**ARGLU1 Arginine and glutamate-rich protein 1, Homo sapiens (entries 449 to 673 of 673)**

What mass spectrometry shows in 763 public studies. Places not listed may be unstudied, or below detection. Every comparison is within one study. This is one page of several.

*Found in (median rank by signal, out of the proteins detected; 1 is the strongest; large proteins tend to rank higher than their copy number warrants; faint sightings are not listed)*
- BJ-5ta cells; #3500 of 6400 (1 study)
- KURAMOCHI cells; #3100 of 5100 (1 study)
- KBM-7 cells; #3800 of 7500 (1 study)
- WaGa cells (Homo sapiens with Merkel cell polyomavirus); #2800 of 4200 (1 study)
- QBI-293 cells; #3700 of 7000 (1 study)
- SNU-423 cells; #3600 of 6600 (1 study)
- kidney tubulointerstitium; #3700 of 6800 (1 study)
- TEX cells; #3700 of 6800 (1 study)
- LM3 cells; #3200 of 5300 (1 study)
- renal proximal tubular epithelial cells; #3900 of 7500 (1 study)
- Huh7 cells (Homo sapiens with MERS coronavirus); #3700 of 6900 (1 study)
- NCI-H1568 cells; #3800 of 7200 (1 study)
- cervical squamous cell carcinoma cells; #3600 of 6300 (1 study)
- renal proximal tubular epithelial cells (Homo sapiens with BK polyomavirus); #3900 of 7500 (1 study)
- bronchial epithelial cells (Homo sapiens with Severe acute respiratory syndrome coronavirus 2); #3300 of 5400 (1 study)
- LP-1 cells; #4100 of 8100 (1 study)
- CD4+CCR6+ T cells; #3200 of 5000 (1 study)
- iPSC-derived macrophages; #3400 of 5300 (3 studies, 1800 to 4700)
- SaOS-2 cells; #3900 of 7000 (1 study)
- placenta barrier model; #3900 of 7000 (1 study)
- cerebral cortex; #3500 of 5600 (3 studies, 3500 to 3600)
- urothelial cells; #4100 of 7500 (1 study)
- Hep3B2.1-7 cells; #3800 of 6600 (1 study)
- NIH:OVCAR-3 cells; #3300 of 4900 (1 study)
- Capan-2 cells; #3300 of 4900 (1 study)
- GAMG cells; #4100 of 7400 (1 study)
- Panc 10.05 cells; #3500 of 5500 (1 study)
- urothelial cells (Homo sapiens with BK polyomavirus); #4200 of 7500 (1 study)
- OPM-2 cells; #4300 of 8100 (1 study)
- gingival fibroblasts (Homo sapiens with Human alphaherpesvirus 1); #3500 of 5200 (1 study)
- ES-2 cells; #3400 of 4800 (1 study)
- HPNE cells; #3400 of 4900 (1 study)
- SK-MEL-2 cells; #4000 of 6600 (1 study)
- bone marrow mesenchymal stromal cells; #3800 of 5800 (1 study)
- anterior lens capsule; #3700 of 5500 (1 study)
- AsPC-1 cells; #4200 of 6700 (1 study)
- HFFF-TERT fibroblasts (Homo sapiens with human cytomegalovirus); #4000 of 5800 (1 study)
- COR-L24 cells; #4900 of 8500 (1 study)
- skin organoid epidermis; #4500 of 7100 (1 study)
- 1321N1 cells; #5600 of 11000 (1 study)
- JJN-3 cells; #5100 of 8400 (1 study)
- hippocampal graft (Homo sapiens with Mus musculus); #5100 of 7600 (1 study)
- NCI-H929 cells; #5600 of 8500 (1 study)

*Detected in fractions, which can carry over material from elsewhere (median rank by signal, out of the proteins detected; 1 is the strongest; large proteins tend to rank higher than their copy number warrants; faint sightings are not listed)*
- IMR-90 cells, insoluble fraction; #120 of 7300 (1 study)
- KU812 cells, RNA-binding proteome; #150 of 1400 (1 study)
- SH-SY5Y cells, cell surface; #230 of 2300 (1 study)
- HL-60 cells, nucleus; #210 of 1900 (1 study)
- RPE1 cells, DNA-protein cross-links; #230 of 2200 (1 study)
- Huh7 cells, nucleus; #440 of 4200 (1 study)
- H1299 cells, nuclear inclusions; #400 of 3300 (1 study)
- HEK293F cells, nucleus; #500 of 5100 (1 study)
- REH cells, nucleus; #280 of 1400 (1 study)
- HAP1 cells, nucleus; #460 of 2400 (1 study)
- SU-DHL-5 cells, chromatin; #570 of 3400 (1 study)
- HEK293 cells, nucleus; #340 of 1200 (1 study)
- U2OS cells, nucleus; #490 of 2300 (2 studies, 440 to 540)
- IMR-90 cells, soluble fraction; #880 of 7100 (1 study)
- HEK293 cells, Sarkosyl-soluble fraction; #650 of 3300 (1 study)
- Jurkat cells, nucleus; #550 of 1900 (1 study)
- BV-173 cells, cell surface; #640 of 2500 (1 study)
- BxPC-3 cells, culture medium; #660 of 2600 (1 study)
- KBM-7 cells, chromatin; #750 of 3200 (1 study)
- angular gyrus, sarkosyl-insoluble fraction; #850 of 4000 (1 study)
- SUP-B15 cells, cell surface; #660 of 2300 (1 study)
- glioblastoma cells, mitochondria-associated membranes; #1200 of 7500 (1 study)
- colorectal cancer cell lines, culture medium; #950 of 4100 (1 study)
- L363 cells, cell surface; #840 of 3000 (1 study)
- K562 cells, NP-40-soluble fraction; #1100 of 5400 (1 study)
- engineered vascular tissue, ECM-enriched extract (guanidine); #1500 of 7800 (1 study)
- HEK293 cells, nucleoplasm; #990 of 3400 (1 study)
- K562 cells, lysosomes; #1100 of 3700 (1 study)
- pancreatic cancer cell lines, culture medium; #1200 of 4100 (1 study)
- MDA-MB-231 cells, nucleus; #1400 of 4600 (1 study)
- BLaER1 cells, chromatin; #1400 of 4800 (1 study)
- fibroblasts, nucleus; #1900 of 6600 (1 study)
- HEK293T cells, microsomes; #1900 of 6400 (1 study)

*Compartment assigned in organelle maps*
- nucleus; U2OS cells, NCI-H1568 cells, NCI-H1975 cells, NCI-H2009 cells, NCI-H727 cells, HEK293 cells, THP-1 cells
- nucleosol; HCC827 cells, MCF7 cells, NCI-H322 cells

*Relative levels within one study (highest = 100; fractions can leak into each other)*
- HCC1937 cells 100, SUM185PE cells 46, MDA-MB-453 cells 36, MDA-MB-468 cells 24, down to MDA-MB-231 cells 19
- embryoid bodies 100, induced pluripotent stem cells 70, foreskin fibroblasts 52
- embryoid bodies 100, embryonic stem cells 86, foreskin fibroblasts 54
- embryoid bodies 100, embryonic stem cells 91, foreskin fibroblasts 54
- KG-1a cells 100, SET-2 cells 100, PL-21 cells 98, MM1 cells 90, down to HL-60 cells 28
- RPMI-7951 cells 100, A375 cells 81, G-361 cells 69, SK-MEL-1 cells 55, down to SH-4 cells 36
- KYSE-270 cells 100, SU.86.86 cells 80, TT cells 52, COR-L24 cells 28
- Jurkat cells 100, CAL-33 cells 78, SK-N-AS cells 75, HEK293T cells 44
- stromal vascular fraction 100, white adipose tissue 69, adipocytes 20
- Hep3B cells 100, PH5CH hepatocytes 89, HepG2 cells 79, PLC/PRF/5 cells 76, down to HLE cells 41
- LPS141 cells 100, Jurkat cells 98, SK-MEL-147 cells 97, A431 cells 71, down to NCI-H2030 cells 40
- colorectal cancer cell lines culture medium 100, pancreatic cancer cell lines culture medium 78, cancer-associated fibroblasts culture medium 60, lung cancer cell lines culture medium 56
- HPAC cells 100, SW1990 cells 76, MIA PaCa-2 cells 64, Panc 10.05 cells 39, down to PANC-1 cells 24
- PH5CM-LTb1 cells 100, PH5CH-LTm cells 99, Hep3B cells 94, PH5CH cells 84, down to HLE cells 39
- fractions of neural stem cells: nucleus 100, whole 37, cytosol 26

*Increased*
- human A1847 ovarian cancer cells; dBET6-resistant vs parental: 15× (n=4)
- human A549 cells; NS1 G184R vs NS1 G184 virus (dsRNA-binding mutant, F103/M106 background): 1.6× (n=6)
- human A549 lung adenocarcinoma cells pre-treated with interferon alpha; RTCB knockout vs non-targeting control, both pre-treated with interferon alpha: quantified only in RTCB KO (n=4)
- human A673 Ewing sarcoma cells; 3D culture vs 2D adherent culture, control shGFP cells: 1.5× (n=3)
- primary human brain astrocytes cultured from healthy cortical tissue; SARS-CoV-2 infection vs mock: 1.4× (n=3)
- primary human brain astrocytes cultured from healthy cortical tissue; HIV-1 and SARS-CoV-2 co-infection vs mock: 1.5× (n=3)
- human cerebral organoids derived from stem cells; day 25 vs day 0 of differentiation: 1.3× (n=4)
- cultured human cells (FamC set); Torin vs DMSO: 1.3× (n=4)
- embryoid bodies differentiated from human hi12 iPSCs vs human hi12 induced pluripotent stem cells; embryoid bodies vs iPSCs: 1.4× (n=3)
- microdissected parenchymal regions of pancreas from pancreatic ductal adenocarcinoma patients; neoplastic parenchyma vs histologically healthy acinar parenchyma: 2.5× (n=9)
- patient-derived GNS166 glioma stem cells cultured as adherent neural stem cell cultures; 5 µM FRB44 vs untreated: 2.3× (n=4)
- human HCT116 colon cancer cells; 40 µM berberine vs DMSO control: 2.2× (n=3, technical repeats)
- crude chromatin fraction of human HEK293 cells; heat shock vs control: 1.9× (n=3)
- human HEK293 cells; MRPS31 knockout vs wild type: 2× (n=4)
- human HEK293T cells; HBO1 overexpression vs empty vector: quantified only in HBO1 overexpression (n=3)
- human HFF-1 foreskin fibroblasts; HCMV infection (48 h) vs mock, in wild-type cells: 1.6× (n=4)
- human imBMEP-A immortalized bone marrow erythroid progenitor cells; day 7 vs day 0 of differentiation: 2× (n=8)
- human hiPSC-derived Ngn2-induced neurons vs human hiPSCs; Ngn2-induced neurons (18 days) vs hiPSCs: 14× (n=2)
- human Ff-I01 iPSCs differentiated into hepatocyte-like cells in 2D culture; day 4 of differentiation vs day 0 iPSCs: 1.6× (n=2)
- human Ff-I01 iPSCs differentiated into hepatocyte-like cells in 2D culture; day 7 of differentiation vs day 0 iPSCs: 1.7× (n=3)
- human Ff-I01 iPSCs differentiated into hepatocyte-like cells in 2D culture; day 9 of differentiation vs day 0 iPSCs: 2× (n=3)
- human Ff-I01 iPSCs differentiated into hepatocyte-like cells in 2D culture; day 11 of differentiation vs day 0 iPSCs: 1.6× (n=3)
- human K562 cells with SNORD91A gene inactivated; PMA vs untreated, in SNORD91A-inactivated cells: 1.7× (n=4)
- human MCF-7 breast cancer cells FACS-sorted from 3D spheroids; co-culture with neural progenitor cells vs spheroids alone: 1.3× (n=4)
- human MCF7 breast cancer cells; long-term estrogen deprivation vs parental regular medium: 1.6× (n=3)
- human SK-MEL-2 melanoma cells; CDS2 knockout vs control sgRNA: 1.8× (n=4)
- human SKOV3-IP1 ovarian cancer cells; 500 nM decitabine vs untreated: 1.5× (n=3)
- human pluripotent stem cells differentiating into cerebral organoids; 4 days vs 0 min of differentiation: 1.3× (n=4)
- human SW620 colorectal adenocarcinoma cells vs human SW480 colorectal adenocarcinoma cells; SW620 vs SW480 cells: 1.6× (n=3)

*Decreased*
- primary B cells isolated from human peripheral blood and cultured; EBV infection (4 days) vs uninfected: 1.7× (n=3)
- primary B cells isolated from human peripheral blood and cultured; EBV infection (7 days) vs uninfected: 1.7× (n=3)
- primary B cells isolated from human peripheral blood and cultured; EBV infection (14 days) vs uninfected: 1.7× (n=3)
- primary B cells isolated from human peripheral blood and cultured; EBV infection (28 days) vs uninfected: 1.8× (n=3)
- human cerebral organoids derived from stem cells; day 70 vs day 0 of differentiation: 1.4× (n=4)
- human cerebral organoids derived from stem cells; day 120 vs day 0 of differentiation: 1.8× (n=4)
- 10-week cortical organoids differentiated from human induced pluripotent stem cells vs human induced pluripotent stem cells (UCLiOO017-A-1 line); cortical organoids (IDMA medium) vs undifferentiated iPSCs: 1.7× (n=3)
- 10-week cortical organoids differentiated from human induced pluripotent stem cells vs human induced pluripotent stem cells (UCLiOO017-A-1 line); cortical organoids (BrainPhys medium) vs undifferentiated iPSCs: 4.2× (n=3)
- human GSC456 glioblastoma stem cells; YRDC knockdown vs control knockdown, both in high threonine medium: 1.3× (n=4)
- human HCT116 colorectal cancer cells; BRG1 knockout after 8 months vs early time point: 1.3× (n=2)
- human HEK293T cells; MG132 vs DMSO in cysteine-free medium: 1.9× (n=4)
- human HEK293T cells; MARCHF6 knockout vs non-targeting control: 1.4× (n=3)
- human Huh7 hepatoma cells; SARS-CoV infection (48 h) vs mock: 1.5× (n=3)
- H9 human embryonic stem cells differentiating into induced neurons by NGN2 induction; day 1 vs day 0 of neuronal differentiation: 2.6× (n=2)
- H9 human embryonic stem cells differentiating into induced neurons by NGN2 induction; day 2 vs day 0 of neuronal differentiation: 2.8× (n=2)
- H9 human embryonic stem cells differentiating into induced neurons by NGN2 induction; day 4 vs day 0 of neuronal differentiation: 2.4× (n=2)
- H9 human embryonic stem cells differentiating into induced neurons by NGN2 induction; day 6 vs day 0 of neuronal differentiation: 1.7× (n=2); this study has 3 more such comparisons
- human induced pluripotent stem cells 201B7 vs human dermal fibroblasts HDF1388 in culture; iPSC 201B7 vs parental dermal fibroblasts: 1.7× (n=3)
- human iPSC-derived cardiomyocytes; day 60 vs day 5 of maturation, cTnC D65A mutant: 16× (n=3)
- human iPSC-derived (KOLF2.1J) neurons differentiated for 21 days; H1N1 (MOI 5, 48 h) vs mock infection: quantified only in mock 48 h (n=3)
- human Ff-I01 iPSCs differentiated into hepatocyte-like cells in 2D culture; day 21 of differentiation vs day 0 iPSCs: 1.7× (n=3)
- lysosomes isolated by Lyso-IP from human K562 CRISPRi cells (total lysosomal extract); ATP6V1E1 knockdown vs non-targeting control: 3× (n=3)
- human MDA-MB-231 breast cancer cells; palbociclib (7 days) vs DMSO, in serum-containing medium: 1.8× (n=2)
- human MDA-MB-231 breast cancer cells; palbociclib (7 days) vs DMSO, serum-free medium for the last 24 h: 1.5× (n=3)
- human MDA-MB-231 triple-negative breast cancer cells; radioresistant vs parental (radiosensitive): 2.5× (n=3)
- human NCI-H510 small cell lung cancer cells with doxycycline-inducible ONECUT2; ONECUT2 induction with doxycycline vs uninduced: 1.6× (n=4)
- pancreatic cells differentiated in vitro from human embryonic stem cell line HUES8; day 59 duct-like organoids vs day 13 pancreatic progenitors: 1.4× (n=3)
- human PC3 prostate cancer cells vs human RWPE-1 benign prostate epithelial cells; PC3 prostate cancer cells vs benign RWPE-1 cells, both in MEM: 2.1× (n=3)
- human ReNcell neural stem cells differentiated into neurons; day 8 vs day 0 of neuronal induction, 2D culture: 1.4× (n=2)
- human ReNcell neural stem cells differentiated into neurons; day 18 vs day 0 of neuronal induction, 2D culture: 1.8× (n=2)
- human WERI-RB1 retinoblastoma cells; etoposide-resistant WERI-ETOR vs parental WERI-RB1: 1.9× (n=5)
- human WI-38 fibroblast cells; aging vs control: 2.2×

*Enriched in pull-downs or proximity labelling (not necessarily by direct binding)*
- immunoprecipitates from cultured human cells carrying a control Renilla sgRNA; DHX15 pull-down vs control IgG: 2.2× (n=3)
- anti-GFP pull-downs from human cultured cells; GFP-TAF2-IDR pull-down vs control pull-down: 2.4× (n=4)
- anti-CK1α immunoprecipitates from human cultured cells; wild-type (0 h) CK1α pull-down vs CK1α knockout: 2.6× (n=4)
- anti-CK1α immunoprecipitates from human cultured cells; wild-type (2 h) CK1α pull-down vs CK1α knockout: 2.8× (n=4)
- BioID streptavidin pull-downs of BirA*-ARGLU1 from human Flp-In T-REx 293 cells vs streptavidin pull-downs of BirA* control from human Flp-In T-REx 293 cells; BirA*-ARGLU1 pull-down vs BirA* alone, both vehicle-treated: quantified only in ARGLU1 vehicle (n=2)
- streptavidin pull-downs of BioID-labelled proteins from human Flp-In T-REx 293 cells; PIH1D1 BioID vs EGFP BioID, with FBS: 2.2× (n=3)
- streptavidin pull-downs of BioID-labelled proteins from human Flp-In T-REx 293 cells; PIH1D1 BioID vs EGFP BioID, starvation: 6.1× (n=3)
- streptavidin pull-downs of BioID-labelled proteins from human Flp-In T-REx 293 cells; RPAP3 BioID vs EGFP BioID, with FBS: 4.8× (n=3)
- streptavidin pull-downs of BioID-labelled proteins from human Flp-In T-REx 293 cells; RPAP3 BioID vs EGFP BioID, starvation: 7.7× (n=3); this study has 2 more such comparisons
- UV-crosslinked human HCT116 cells, RNA-crosslinked proteins released by targeted RNase H digestion; RNase H digestion of 5' ETS of 45S rRNA vs no RNase H: 2.4× (n=5)
- GFP-Trap pull-downs from chromatin-enriched extracts of human HCT116 cells; CSA-mClover pull-down vs untagged parental cell pull-down: 2× (n=6)
- streptavidin pull-downs from human HCT116 cells; RPN11-biotin pull-down vs untagged wild-type control, not crosslinked: quantified only in RPN11 bait (n=2)
- anti-HA pull-downs from human HEK293 cells; wild-type HA-N-MYC pull-down vs control pull-down: 2.8× (n=2)
- anti-HA pull-downs from human HEK293 cells; P44L HA-N-MYC pull-down vs control pull-down: 3.6× (n=2)
- APEX2 proximity-labelling streptavidin pull-downs from human HEK293 Flp-In T-REx cells; APEX2-ULK1 vs APEX2 alone, both with non-targeting siRNA: 3.7× (n=3)
- APEX2 proximity-labelling streptavidin pull-downs from human HEK293 Flp-In T-REx cells; APEX2-ULK1 vs APEX2 alone, both with FIP200 siRNA: 3× (n=3)
- streptavidin pull-downs of miniTurbo proximity labelling in human Flp-In T-REx 293 cells; RIPK2-miniTurbo pull-down vs GFP-miniTurbo, both DMSO: 2.5× (n=3)
- streptavidin pull-downs of biotinylated proteins from human Flp-In T-REx 293 cells expressing TurboID fusions; TurboID-TMEM192 vs cytosolic TurboID-NES, both after starvation and replenishment: 2.3× (n=3)
- human 293T cells; organic solvent extraction followed by Ti4+-IMAC capture vs total cell lysate: 25× (n=3)
- human 293T cells; organic solvent extraction of cross-linked nucleic acid-protein complexes vs total cell lysate: 5.8× (n=3)
- streptavidin pull-downs of APEX2-biotinylated proteins from human HEK293T cells; lysosomal APEX2 (LAMP1) vs cytosolic APEX2 (NES): 4.9× (n=3)
- immunoprecipitates from human HEK293T cells; anti-GFP vs anti-IgG pull-down, cells expressing mRFP-Q74 and GFP: 2.2× (n=3)
- immunoprecipitates from human HEK293T cells; anti-GFP vs anti-IgG pull-down, cells expressing mRFP-Q74 and GFP-SPP: 3.1× (n=3)
- anti-FLAG pull-downs from human HEK293T cells; FLAG-SpCas9 wild type pull-down vs FLAG empty vector: quantified only in Cas9 WT (n=3)
- anti-FLAG pull-downs from human HEK293T cells; FLAG-SpCas9 EAAE mutant pull-down vs FLAG empty vector: quantified only in Cas9 EAAE (n=2)
- streptavidin pull-downs of biotinylated proteins from human HEK293 T-REx cells expressing miniTurboID-V5; PRICKLE2 miniTurboID vs miniTurboID alone: 2.9× (n=5)
- streptavidin pull-downs of biotinylated proteins from human HEK293 T-REx cells expressing miniTurboID-V5; PRICKLE3 miniTurboID vs miniTurboID alone: 3.7× (n=5)
- centrosome-bait immunoprecipitates from iPSC-derived human neural stem cells (day 15); CDK5RAP2 pull-down vs no-antibody control, both nocodazole-treated: quantified only in CDK5RAP2 nocodazole (n=4)
- centrosome-bait immunoprecipitates from iPSC-derived human neural stem cells (day 15); Centrobin pull-down vs no-antibody control, both nocodazole-treated: quantified only in Centrobin nocodazole (n=4)
- immunoprecipitates from human JJN3 myeloma cells; anti-DCAF1 pull-down vs IgG pull-down, VPR08 (150)-treated cells: quantified only in DCAF1 VPR08 150 (n=3)
- immunoprecipitates from human JJN3 myeloma cells; anti-DCAF1 pull-down vs IgG pull-down, VPR08 (300)-treated cells: quantified only in DCAF1 VPR08 300 (n=3)
- streptavidin BioID pull-downs from human LX-2 hepatic stellate cells; BirA-TAZ pull-down vs BirA empty: 2.6× (n=3)
- streptavidin pull-downs of biotinylated proteins from human MDA-MB-231 cells expressing myc-BioID2, grown with biotin; BioID2-NRBP1 pull-down vs BioID2 alone: 5.5× (n=3)
- pull-downs from a mixed lysate of human Jurkat, MCF-7, MV4-11 and SK-N-BE2 cells; DDR1 pY484 phosphopeptide pull-down vs blocked beads: 2.9× (n=14, technical repeats)
- streptavidin pull-downs of biotinylated proteins from human MRC-5/hTERT lung fibroblasts expressing TurboID fusions; IRF9-TurboID vs TurboID-GFP, both with IFN-α2 for 120 min: quantified only in IRF9 120 min (n=3)
- streptavidin pull-downs of biotinylated proteins from human MRC-5/hTERT lung fibroblasts expressing TurboID fusions; TYK2-TurboID vs TurboID-GFP-NES, no IFN-α2: 5.1× (n=3)
- anti-MFN2 immunoprecipitations from human MShef11 embryonic stem cells vs anti-IgG control immunoprecipitations from human MShef11 embryonic stem cells; MFN2 pull-down vs IgG control pull-down, in wild-type cells: 3.1× (n=3)
- StcE E447D mucin pull-downs from human OVCAR-3 ovarian cancer cell lysate vs human OVCAR-3 ovarian cancer cell lysate; StcE E447D pull-down vs unenriched lysate: 75× (n=3)
- anti-rabbit IgG and antibody pull-downs from human PC-3M prostate cancer cells; anti-KMT9α pull-down vs rabbit IgG: quantified only in KMT9α IP (n=3)
- nuclear anti-HSL immunoprecipitates from human preadipocytes vs nuclear anti-IgG immunoprecipitates from human preadipocytes; nuclear HSL immunoprecipitation vs IgG control: quantified only in HSL IP (n=3)
- APEX2 proximity-labelling streptavidin pull-downs from human U2OS Flp-In T-REx cells expressing mitochondria-anchored FRB-FIS1; APEX2-ULK1 wild type vs APEX2 alone, both tethered to mitochondria: 3.7× (n=3)

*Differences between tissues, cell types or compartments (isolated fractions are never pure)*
- Homo sapiens; primary adipocytes vs stromal vascular fraction: 4.7× lower (n=7)
- Homo sapiens culture medium; CAF secretome vs colorectal cancer cell secretome: 1.8× lower (n=9)
- Homo sapiens CD4+ T cells; nucleus vs cytosol, resting cells: 3.6× higher (n=3)
- cortical brain tissue of healthy adult humans; isolated cerebral vessels vs bulk cortical tissue: 2.6× higher (n=4)
- Homo sapiens; fibroblasts vs iPSCs: 1.3× lower (n=3)
- Homo sapiens; foreskin fibroblasts vs H9 embryonic stem cells: 1.5× lower (n=3)
- Homo sapiens; foreskin fibroblasts vs HS980 embryonic stem cells: 1.6× lower (n=3)
- Homo sapiens; HLE cells vs PH5CH hepatocytes: 2.1× lower (n=3)
- Homo sapiens iPSC-derived cortical neurons; neurites vs somata, wild-type ZNF804A: 2.3× lower (n=5)
- human neural stem cells; nucleus vs whole cell input: 2.6× higher (n=4)
- human neural stem cells; nucleus vs cytosol: 3.6× higher (n=4)

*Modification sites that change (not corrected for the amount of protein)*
- K258 acetylation (Q9NWB6): human HAP1 cells; MS-275 (3 µM, 24 h) vs untreated: 1.5× higher (n=3)
- K258 acetylation (Q9NWB6): human HAP1 cells; HDAC3 knockout with catalytically inactive HDAC3 vs wild type: 2.2× higher (n=3)
- S56 phosphorylation (Q9NWB6): human Jurkat T cells; activation for 6 h vs unstimulated: 3.5× higher (n=3)
- S56 phosphorylation (Q9NWB6): human Jurkat T cells; activation for 18 h vs unstimulated: 2× higher (n=3)
- S56 and/or S58 phosphorylation (Q9NWB6): human OVCAR-8 ovarian cancer cells; brigatinib (2.5 µM, 1 h) vs untreated: 2.1× lower (n=3)
- S58 phosphorylation (Q9NWB6): human RPE1 epithelial cells; DYRK1B-SFB overexpression (doxycycline, 36 h) vs DYRK1B control line: 2.3× lower (n=2)
- S60 phosphorylation (Q9NWB6): human RPE1 epithelial cells; DYRK1B-SFB overexpression (doxycycline, 36 h) vs DYRK1B control line: 1.8× lower (n=2)
- S77 phosphorylation (Q9NWB6): human Jurkat T cells; activation for 6 h vs unstimulated: 1.9× lower (n=3)
- S77 phosphorylation (Q9NWB6): human OVCAR5 ovarian cancer cells; cisplatin for 24 h vs untreated, V5-CT45 cells: 2.2× lower (n=4)
- S77 phosphorylation (Q9NWB6): human pancreatic islets from an organ donor; GLP-1 (100 nM) vs buffer with 10 mM glucose: 7× lower (n=4)
- S77 phosphorylation (Q9NWB6): human retinal pigment epithelial cells; okadaic acid vs untreated: 1.6× lower (n=3)
- S77 phosphorylation (Q9NWB6): differentiated human SGBS adipocytes at day 12 vs human SGBS preadipocytes; differentiated adipocytes (solvent) vs preadipocytes: 58× lower (n=4)
- S77 phosphorylation (Q9NWB6): human skin-derived mast cells cultured from skin; SCF (30 min) vs untreated: 2.6× higher (n=3)
- S77 phosphorylation (Q9NWB6): human skin-derived mast cells cultured from foreskin tissue; SCF (30 min) vs untreated: 2.6× higher (n=3)
- S93 phosphorylation (Q9NWB6): human retinal pigment epithelial cells; USP7 inhibitor (2 h) vs untreated: 1.4× higher (n=3)
- S93 phosphorylation (Q9NWB6): human retinal pigment epithelial cells; okadaic acid vs untreated: 2.6× higher (n=3)
- S94 phosphorylation (Q9NWB6): human BL-2 Burkitt lymphoma cells; 30 min anti-IgM stimulation vs unstimulated, both with DMSO solvent: 1.4× higher (n=2)
- S94 phosphorylation (Q9NWB6): human pluripotent stem cells differentiating into cerebral organoids; 4 days vs 0 min of differentiation: 1.6× higher (n=4)
- S94 phosphorylation (Q9NWB6): human pluripotent stem cells differentiating into cerebral organoids; 8 days vs 0 min of differentiation: 1.5× higher (n=4)